**Uncharacterized protein C17G6.03 (SPAC17G6.03) in Schizosaccharomyces pombe**

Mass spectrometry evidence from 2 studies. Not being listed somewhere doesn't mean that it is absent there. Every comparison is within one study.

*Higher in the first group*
Schizosaccharomyces pombe whole-cell lysates | phosphate-free medium for 4 h vs before starvation | 1.9×
Schizosaccharomyces pombe whole-cell lysates | phosphate-free medium for 8 h vs before starvation | 2.7×
Schizosaccharomyces pombe whole-cell lysates | phosphate-free medium for 12 h vs before starvation | 3.1×
Schizosaccharomyces pombe whole-cell lysates | phosphate-free medium for 24 h vs before starvation | 3.5×
culture medium of Schizosaccharomyces pombe cells grown in defined synthetic medium for 12 h | phosphate starvation for 12 h vs phosphate-replete medium | 3.7× (n=3)